# Mus musculus Arl4d ADP-ribosylation factor-like protein 4D

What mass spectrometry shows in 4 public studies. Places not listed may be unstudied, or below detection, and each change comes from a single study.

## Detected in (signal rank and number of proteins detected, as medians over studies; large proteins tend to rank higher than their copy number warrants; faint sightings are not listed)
posterior presomitic mesoderm [no. 4900 of 7400 (1 study)]
glomeruli [no. 6500 of 9700 (1 study)]

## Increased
mouse Hepa1-6 hepatoma cells | 6-AN/Cys@ZIF-8 (24 h) vs untreated | quantified only in 6-AN/Cys@ZIF-8 (n=4)

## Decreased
liver of mice | Coasy ASO vs control ASO, both on CDAHFD | 1.6x (n=6)